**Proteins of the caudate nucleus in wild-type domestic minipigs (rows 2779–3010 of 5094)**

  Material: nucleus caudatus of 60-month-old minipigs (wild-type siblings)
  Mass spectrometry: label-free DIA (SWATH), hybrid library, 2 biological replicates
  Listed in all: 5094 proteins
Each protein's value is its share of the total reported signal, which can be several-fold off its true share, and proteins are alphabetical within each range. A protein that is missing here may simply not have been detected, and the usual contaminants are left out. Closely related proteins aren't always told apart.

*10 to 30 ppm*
gene	protein id	name
A0A286ZWZ5	A0A286ZWZ5	
A0A287ACN0	A0A287ACN0	Tankyrase 1-binding protein C-terminal domain-containing protein
A0A4X1UN71	A0A4X1UN71	Glutaredoxin-1
A0A5G2R7F0	A0A5G2R7F0	Glutathione S-transferase
AAMP	F1SRY9	Angio-associated migratory cell protein
ABCD3	I3LI20	ATP-binding cassette sub-family D member 3
ABCF1	Q767L0	ATP-binding cassette sub-family F member 1
ABHD17B	F2Z5P7	Alpha/beta hydrolase domain-containing protein 17B
ABL2	A0A287AUX3	Tyrosine-protein kinase
ACBD3	I3LPF1	Golgi resident protein GCP60
ADCY1	F1ST77	Adenylate cyclase type 1
ADCY9	A0A287B2U1	Adenylate cyclase type 9
ADGRB1	A0A287BET6	Adhesion G protein-coupled receptor B1
AGAP1	A0A287B1S5	Arf-GAP with GTPase, ANK repeat and PH domain-containing protein 1
AIFM3	A0A4X1UXM0	Apoptosis-inducing factor 3
AK2	A0A4X1VTA1	Adenylate kinase 2, mitochondrial
ALS2	A0A480JSD9	Alsin
ANKRD28	A0A287ADP9	Ankyrin repeat domain 28
ANO10	F1SRD2	Anoctamin
AP3S2	A0A4X1TYY4	Adaptor-related protein complex 3, sigma 2 subunit
APBB1	A0A287APQ2	Amyloid beta protein binding family B member 1
ARHGEF12	A0A287AV56	Rho guanine nucleotide exchange factor 12
ARL2	A0A5G2QV21	ADP-ribosylation factor-like protein 2
ARMC8	A0A286ZXK9	Armadillo repeat-containing protein 8
ARPIN	A0A287B5T1	Arpin
BANF1	F1RU33	Barrier-to-autointegration factor
BOLA2B	A0A287BAB5	BolA-like protein 2
C2CD4C	A0A287BPK3	C2 calcium-dependent domain-containing protein 4C
C2H11orf68	F1RU27	Chromosome 2 C11orf68 homolog
C9H11orf54	A0A5G2QPP0	Chromosome 9 C11orf54 homolog
CACNB3	A0A287AGS2	Voltage-dependent L-type calcium channel subunit beta-3
CALD1	A0A8W4F6D0	Caldesmon 1
CD109	K7GKY0	CD109 antigen
CDC42EP4	F1RV35	CDC42 effector protein 4
CDK5RAP3	F1RWH6	CDK5 regulatory subunit associated protein 3
CDKL5	A0A480DTZ4	Cyclin-dependent kinase-like 5
CDS2	A0A480TLQ8	Phosphatidate cytidylyltransferase
CETN2	A0A4X1TCT6	Centrin 2
CHMP7	M3VK03	Charged multivesicular body protein 7
CLCN3	A0A8W4FNG2	Chloride channel protein
CLIC1	A0A4X1VDN4	Chloride intracellular channel protein
CLMN	F1SAR7	Calmin
CLUH	F1RHG1	Clustered mitochondria protein homolog
CNNM3	A0A5G2QZI1	Metal transporter
CNTNAP4	I3LS15	Contactin associated protein family member 4
COQ3	A0A287B6T3	Ubiquinone biosynthesis O-methyltransferase, mitochondrial
COQ5	F1RJK0	2-methoxy-6-polyprenyl-1,4-benzoquinol methylase, mitochondrial
COQ8A	A0A5G2R212	Atypical kinase COQ8A, mitochondrial
CORO2A	A0A4X1TZD0	Coronin
CRELD1	F1SQD9	protein disulfide-isomerase
CTNNA3	A0A287AZQ1	Catenin alpha 3
CTPS1	A0A287B3Y5	CTP synthase
DAAM1	A0A287A7V4	Disheveled-associated activator of morphogenesis 1
DCTN6	D0G6S1	Dynactin subunit 6
DDHD1	A0A5G2R7G4	DDHD domain containing 1
DDR	Q767M4	Tyrosine-protein kinase receptor
DENND4B	A0A287A5Y5	DENN domain containing 4B
DHX30	F1SLI4	ATP-dependent RNA helicase DHX30
DIAPH2	A0A5G2QFW7	Protein diaphanous homolog 2
DNAJC19	A0A5G2QHE0	Mitochondrial import inner membrane translocase subunit TIM14
DNAJC7	A0A287B3M2	DnaJ homolog subfamily C member 7
DTNA	A0A287ADQ2	Dystrobrevin
DTNB	A0A8X9AEN5	Dystrobrevin
EDC4	F1S2J4	Enhancer of mRNA-decapping protein 4
EEF1E1	A0A286ZWJ2	Eukaryotic translation elongation factor 1 epsilon-1
EHD4	I3LDA5	EH domain containing 4
EHHADH	A0A4X1UHY1	Peroxisomal bifunctional enzyme
EIF2B1	A0A286ZJA8	Translation initiation factor eIF2B subunit alpha
EIF2B4	A0A8W4FJL9	Translation initiation factor eIF2B subunit delta
EIF3H	A0A8W4FGA3	Eukaryotic translation initiation factor 3 subunit H
EIF5B	F1STE8	Eukaryotic translation initiation factor 5B
ELAC2	A0A5G2R074	Zinc phosphodiesterase ELAC protein 2
ENTPD1	Q9MYU4	Ectonucleoside triphosphate diphosphohydrolase 1
EPDR1	A0A4X1UPP6	Mammalian ependymin-related protein 1
EPHA7	A0A287BAJ5	Ephrin type-A receptor 7
ERMP1	F1SMM0	Endoplasmic reticulum metallopeptidase 1
EWS	G8ENL5	RNA-binding protein EWS
FAM98A	F1S408	Family with sequence similarity 98 member A
FAM98B	F1SS16	Family with sequence similarity 98 member B
FAU	P62863	Small ribosomal subunit protein eS30
FBXO7	D2WL18	F-box only protein 7
FCSK	I3LTC2	L-fucose kinase
FGF14	F1RP08	Fibroblast growth factor
FN3KRP	F1RZZ3	protein-ribulosamine 3-kinase
FNBP1L	A0A8W4FGG4	Formin-binding protein 1-like
FUCA1	I3LNS9	Alpha-L-fucosidase
GABARAPL1	A0A4X1V4J7	GABA type A receptor associated protein like 1
GABRB3	A0A287BK82	Gamma-aminobutyric acid type A receptor subunit beta3
GALE	A0A4X1VTU2	UDP-glucose 4-epimerase
GDPD5	A0A4X1UMM9	Glycerophosphodiester phosphodiesterase domain containing 5
GET4	A0A5G2QEV8	Guided entry of tail-anchored proteins factor 4
GFOD1	A0A287B7W3	Gfo/Idh/MocA-like oxidoreductase domain containing 1
GGPS1	A0A287ARC4	Geranylgeranyl pyrophosphate synthase
GLRX	P12309	Glutaredoxin-1
GLRX5	F1SAR5	Glutaredoxin-related protein 5, mitochondrial
GMPPB	P0C5I2	Mannose-1-phosphate guanylyltransferase catalytic subunit beta
GORASP2	A0A5G2QDE7	Golgi reassembly stacking protein 2
GPT2	A0A287BGP0	alanine transaminase
GRID1	F1SEP5	Glutamate receptor
GYS1	F1RIP1	Glycogen [starch] synthase
HCFC1	A0A8W4F7H9	Host cell factor 1
HDHD5	F1SHR6	Haloacid dehalogenase-like hydrolase domain-containing 5
HNRNPAB	A0A5G2QWN8	Heterogeneous nuclear ribonucleoprotein A/B
HS1BP3	A0A8W4F7B2	HCLS1-binding protein 3
HSD17B7	A0A8D0S8P5	3-keto-steroid reductase/17-beta-hydroxysteroid dehydrogenase 7
HSPA13	A0A8W4FMK4	Heat shock 70 kDa protein 13
HYI	F1S325	Putative hydroxypyruvate isomerase
ICA1	A0A5G2QEP3	Islet cell autoantigen 1
IGFBP5	E2I6L6	Insulin-like growth factor-binding protein 5
IGSF21	I3LJG0	Immunoglobulin superfamily member 21
ILVBL	F1SAN6	2-hydroxyacyl-CoA lyase 2
ISCA2	A0A5G2RC38	Iron-sulfur cluster assembly 2 homolog, mitochondrial
ITCH	A0A8D1VEE4	E3 ubiquitin-protein ligase
KCNA2	Q1AP78	Potassium voltage-gated channel subfamily A member 2
KIF3B	A0A4X1SWH4	Kinesin-like protein
KIF3C	A0A287A5L7	Kinesin-like protein
KLHL22	F1RK84	Kelch-like protein 22
LAMP1	F1RN44	Lysosome-associated membrane glycoprotein 1
LOC100620900	A0A286ZIH3	Elongation factor 1-alpha
LOC100626015	A0A287BG93	Nodal modulator 1
LOC106504545	F1SCC9	Serpin domain-containing protein
LRRC8A	A0A4X1TJT1	Volume-regulated anion channel subunit LRRC8A
LYRM4	A0A287AUJ0	LYR motif containing 4
MAN2C1	A0A287AZU8	alpha-mannosidase
MAP7	A0A287B6B6	Microtubule associated protein 7
MCCC1	A0A287A8I4	Methylcrotonoyl-CoA carboxylase subunit alpha, mitochondrial
MDM1	F1SH67	Nuclear protein MDM1
MFF	A0A5G2QHE9	Mitochondrial fission factor
MIA3	A0A5G2QUR1	Transport and Golgi organization protein 1 homolog
MINDY1	F1SS98	Ubiquitin carboxyl-terminal hydrolase
MLYCD	D2D0E6	Malonyl-CoA decarboxylase, mitochondrial
MPRIP	A0A287AQW0	Myosin phosphatase Rho-interacting protein
NAGA	A0A287BPG3	Alpha-galactosidase
NAGK	A0A287B759	N-acetyl-D-glucosamine kinase
NCK1	I3LP69	Cytoplasmic protein
NCSTN	A0A286ZSI3	Nicastrin
NDUFAF3	F1SKI6	NADH dehydrogenase [ubiquinone] 1 alpha subcomplex assembly factor 3
NECAB1	A0A287B321	N-terminal EF-hand calcium-binding protein 1
NELL2	A0A287B1U6	Protein kinase C-binding protein NELL2
NHLRC2	F1S5H7	NHL repeat-containing protein 2
NID2	A0A8W4FJT4	Nidogen-2
NME3	F1RG17	Nucleoside diphosphate kinase
NOVA1	A0A8W4FLZ1	NOVA alternative splicing regulator 1
NUDT14	Q865Y9	Uridine diphosphate glucose pyrophosphatase NUDT14
OLFM3	F1S570	Olfactomedin 3
OPA3	A0A287B9I5	Optic atrophy 3 protein isoform X1
OPLAH	F1RSN3	5-oxoprolinase, ATP-hydrolysing
PACSIN2	A0A480MPL1	Protein kinase C and casein kinase substrate in neurons 2
PANK4	I3LPY8	4'-phosphopantetheine phosphatase
PARS2	A0A287BDI0	Probable proline--tRNA ligase, mitochondrial
PBDC1	I3LSY9	Polysaccharide biosynthesis domain containing 1
PCBD2	A0A5G2Q7E5	4a-hydroxytetrahydrobiopterin dehydratase
PCDH10	A0A287AQ74	Protocadherin 10
PCP4L1	A0A4X1VNA7	Purkinje cell protein 4 like 1
PDE4D	A0A4X1UWS6	Phosphodiesterase
PDLIM3	Q6QGC0	PDZ and LIM domain protein 3
PHYHD1	F1RR60	Phytanoyl-CoA dioxygenase domain-containing protein 1
PIK3C3	F1SAI0	Phosphatidylinositol 3-kinase catalytic subunit type 3
PIR	K7GKW6	Pirin
PKIA	Q71U53	cAMP-dependent protein kinase inhibitor alpha
PLCXD3	A0A4X1T0H4	Phosphatidylinositol specific phospholipase C X domain containing 3
PLSCR3	I3LHI3	Phospholipid scramblase
PLXNA2	I3L9A8	Plexin A2
PLXND1	A0A5G2QWP0	Plexin-D1
PPM1H	A0A287AK28	Protein phosphatase 1H
PPP2R5A	F1S2V7	Serine/threonine-protein phosphatase 2A 56 kDa regulatory subunit
PRUNE1	A0A4X1SDE2	Exopolyphosphatase PRUNE1
PTDSS2	A0A287A041	Phosphatidylserine synthase
QRSL1	A0A287AS73	Glutamyl-tRNA(Gln) amidotransferase subunit A, mitochondrial
RAB15	F1SA57	Ras-related protein Rab-15
RAB33A	Q06AU8	small monomeric GTPase
RANBP3	A0A286ZT83	Ran-binding protein 3
RBM12	I3LLW0	RNA-binding protein 12
RBM39	A0A287BAQ0	RNA-binding protein 39
REEP1	I3LD14	Receptor expression-enhancing protein
REEP2	A0A5G2QJ84	Receptor expression-enhancing protein
RENBP	P17560	N-acylglucosamine 2-epimerase
REPS1	F1S6Z2	RALBP1 associated Eps domain containing 1
RHOT2	A0A8W4FJB5	Mitochondrial Rho GTPase
RNF214	A0A287AE39	Ring finger protein 214
RP2	I3L855	Protein XRP2
RPL28	A0A287AJT7	Large ribosomal subunit protein eL28
RPL32	Q6QAT0	Large ribosomal subunit protein eL32
RPL36A	P83884	Large ribosomal subunit protein eL42
RPS15	P62844	Small ribosomal subunit protein uS19
RSL1D1	A0A481ARY0	Ribosomal L1 domain-containing protein 1
RTN4IP1	A0A5K1VV69	NAD(P)H oxidoreductase RTN4IP1, mitochondrial
SCIN	A0A287AE16	Scinderin
SCO1	A0A287ACH8	Synthesis of cytochrome C oxidase 1
SCYL2	A0A8D1U2Y2	SCY1-like protein 2
SDSL	A0A4X1TIZ3	L-serine deaminase
SEMA4D	A0A5K1TV69	Semaphorin-4D
SF3B1	A0A287AV35	Splicing factor 3B subunit 1
SFXN2	F1S852	Sidoreflexin
SKIC3	A0A287BBA7	Superkiller complex protein 3
SLC15A2	A0A4X1TBF2	Solute carrier family 15 member 2
SLC27A1	A0A287BA72	Long-chain-fatty-acid--CoA ligase
SLC7A5	K9IVK6	Large neutral amino acids transporter small subunit 1
SLC9A6	A0A5G2RK63	Sodium/hydrogen exchanger
SNRPE	A1XQR9	Small nuclear ribonucleoprotein E
SRA1	A0A8W4F9K1	Steroid receptor RNA activator 1
SRP54	A0A8W4FI15	Signal recognition particle 54 kDa protein
STIM1	F1SUZ4	Stromal interaction molecule 1
STRIP1	F1S614	Striatin-interacting protein 1
STX16	A5GFT1	Syntaxin-16
SURF4	A0A287ASN8	Surfeit locus protein 4
SVOP	A0A287AWK2	Synaptic vesicle 2-related protein
SYT11	F1RLM5	Synaptotagmin-11
SYT17	I3L5Y9	Synaptotagmin-17
TBC1D17	F1RHU3	TBC1 domain family member 17
TFRC	Q8HZV3	Transferrin receptor protein 1
THTPA	F1SS41	Thiamine-triphosphatase
TIMM10	A0A4X1VQG5	Mitochondrial import inner membrane translocase subunit
TIMM13	A0A8W4FNS1	Mitochondrial import inner membrane translocase subunit
TK2	A0A287BE40	Thymidine kinase 2, mitochondrial
TMA7	A0A4X1T0W5	Translation machinery associated 7 homolog
TMED2	A0A8W4FFC7	Transmembrane p24 trafficking protein 2
TMEM263	A0A8W4FEC5	Transmembrane protein 263
TNS3	F1ST78	Tensin 3
TOR1AIP1	A0A287B642	Torsin-1A-interacting protein 1
TRAPPC8	A0A8D0W757	Trafficking protein particle complex subunit 8
TRIM32	F1SMI2	E3 ubiquitin-protein ligase TRIM32
TRNT1	F1SFL7	CCA tRNA nucleotidyltransferase 1, mitochondrial
TSC1	A0A5G2RE18	TSC complex subunit 1
TSC22D2	I3LF59	TSC22 domain family member 2
TSC22D3	A0A287BH25	TSC22 domain family protein 3
U2AF1	A0A287AGI3	U2 small nuclear RNA auxiliary factor 1
UBR3	F1S1V0	E3 ubiquitin-protein ligase
UCHL5	Q06AT3	Ubiquitin carboxyl-terminal hydrolase isozyme L5
USP8	F1RYL9	Ubiquitin carboxyl-terminal hydrolase 8
WARS2	A0A5G2QD05	Tryptophan--tRNA ligase, mitochondrial
ZFYVE1	A0A4X1TTG3	Zinc finger FYVE domain-containing protein 1